SAM51, Sam51p in Candida albicans

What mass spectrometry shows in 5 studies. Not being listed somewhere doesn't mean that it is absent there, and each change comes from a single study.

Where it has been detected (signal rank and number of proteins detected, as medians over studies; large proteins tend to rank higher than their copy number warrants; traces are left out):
• cultured cells; no. 1800 of 3600 (3 studies, 1300 to 1900)
• bone marrow-derived macrophages (Mus musculus with Candida albicans); no. 3900 of 9300 (1 study)

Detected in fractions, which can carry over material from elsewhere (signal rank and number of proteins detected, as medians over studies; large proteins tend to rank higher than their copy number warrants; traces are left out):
• cultured cells, mitochondria; no. 210 of 2000 (1 study)